Dual oxidase 2 (DUOX2) in Sus scrofa

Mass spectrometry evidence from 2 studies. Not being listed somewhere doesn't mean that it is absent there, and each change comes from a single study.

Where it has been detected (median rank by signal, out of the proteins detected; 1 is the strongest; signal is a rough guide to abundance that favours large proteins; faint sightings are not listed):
  proximal colon	#390 of 3500 (1 study)
  stomach fundus	#400 of 2400 (1 study)
  cecum	#610 of 3500 (1 study)
  distal colon	#840 of 3200 (1 study)
  ileum	#1200 of 3300 (1 study)
  lung	#4000 of 6100 (1 study)

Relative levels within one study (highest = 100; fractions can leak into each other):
  proximal colon 100, distal colon 83, jejunum 57

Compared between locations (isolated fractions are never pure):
  gastrointestinal mucus of adult pig; jejunum vs proximal colon: 1.7× lower (n=3)